Arabidopsis thaliana SKP1-like protein 21 (ASK21)

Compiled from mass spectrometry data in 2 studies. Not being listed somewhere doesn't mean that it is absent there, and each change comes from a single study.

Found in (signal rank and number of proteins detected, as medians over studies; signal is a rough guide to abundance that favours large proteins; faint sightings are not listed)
whole plant [rank 7200 of 10000 (1 study)]

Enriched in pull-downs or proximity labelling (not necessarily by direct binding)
anti-HA immunoprecipitates from Arabidopsis thaliana seedlings | 3HA-FBW2 pull-down vs Col-0 control | quantified only in FBW2 bait (n=4)
anti-HA immunoprecipitates from Arabidopsis thaliana seedlings | 3HA-FBW2 pull-down in ago1-27 mutant vs Col-0 control | quantified only in FBW2 in ago1-27 (n=4)